Title: Cricetulus griseus I79_005983 (Centrosomal protein of 170 kDa) [G3H6L8]

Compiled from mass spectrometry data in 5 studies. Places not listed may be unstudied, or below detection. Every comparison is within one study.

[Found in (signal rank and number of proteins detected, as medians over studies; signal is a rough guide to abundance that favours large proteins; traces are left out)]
- CHO-K1 cells | no. 870 of 4400 (3 studies, 770 to 2000)
- CHO-K1GS cells | no. 2400 of 4700 (1 study)

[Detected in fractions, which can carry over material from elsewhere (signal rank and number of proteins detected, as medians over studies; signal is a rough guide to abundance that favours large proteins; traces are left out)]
- CHO cells, subcellular fractions pooled | no. 1100 of 4600 (1 study)

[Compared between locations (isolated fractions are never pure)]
- small extracellular vesicles vs soluble host cell protein, late death phase, in Cricetulus griseus CHO-K1 cells: quantified only in HCP late death (n=2)